Effect of the EZH2 inhibitor GSK126 on EZH2-directed proximity labelling in human NCI-H69 cells

NCI-H69 small cell lung cancer cells were treated for 8 days with 5 µM GSK126 or with DMSO. GSK126 competes with the methyl donor S-adenosylmethionine and blocks H3K27 methylation by EZH2, but leaves the PRC2 complex intact. After treatment, proteins near chromatin-bound EZH2 were biotinylated by an antibody-guided protein A–TurboID fusion, captured on streptavidin and identified by mass spectrometry.

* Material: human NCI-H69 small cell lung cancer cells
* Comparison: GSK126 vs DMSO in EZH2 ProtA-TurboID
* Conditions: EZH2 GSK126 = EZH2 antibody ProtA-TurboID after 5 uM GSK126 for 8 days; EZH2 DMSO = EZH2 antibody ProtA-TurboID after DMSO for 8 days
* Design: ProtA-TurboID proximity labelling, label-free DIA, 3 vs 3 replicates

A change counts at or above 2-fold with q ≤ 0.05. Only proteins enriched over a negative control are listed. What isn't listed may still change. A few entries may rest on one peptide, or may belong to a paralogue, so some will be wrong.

Of 7705 proteins compared, 2 were higher and 3 lower in “EZH2 GSK126” than in “EZH2 DMSO”.

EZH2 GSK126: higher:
* ZSCAN29 – Zinc finger and SCAN domain-containing protein 29 [2.6-fold]
* TRIM27 – Zinc finger protein RFP [2.3-fold]

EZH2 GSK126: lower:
* CDCA7 – Cell division cycle-associated protein 7 [2.2-fold]
* HELLS – Lymphoid-specific helicase [2.2-fold]
* ACTL8 – Actin-like protein 8 [2.1-fold]

Very few proteins change. HELLS and CDCA7, which act together as a nucleosome remodelling complex linked to DNA methylation, are lower after GSK126. A weaker shift in the same direction is also seen when the labelling is guided to G9a, so it may partly reflect changes in these proteins on chromatin generally rather than specifically at EZH2.